**ilvA2 – L-threonine dehydratase in Pseudomonas aeruginosa [Q9I418]**

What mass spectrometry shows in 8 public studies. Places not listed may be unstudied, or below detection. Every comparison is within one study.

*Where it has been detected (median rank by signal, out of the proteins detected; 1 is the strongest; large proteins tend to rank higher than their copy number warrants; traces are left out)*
- cultured cells	no. 1400 of 3300 (6 studies, 1200 to 2300)
- cultured cells (Pseudomonas aeruginosa with Pseudomonas phage phiKZ)	no. 1600 of 3000 (2 studies, 1400 to 1700)

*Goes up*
- Pseudomonas aeruginosa cultured in LB medium to early stationary phase | oxaborole-resistant mutant 11 vs wild type | 1.6× (n=4)
- Pseudomonas aeruginosa UCBPP-PA14 cells in MOPS minimal medium | nutrient-replete growth vs 48 h nitrogen starvation | 3.1× (n=4)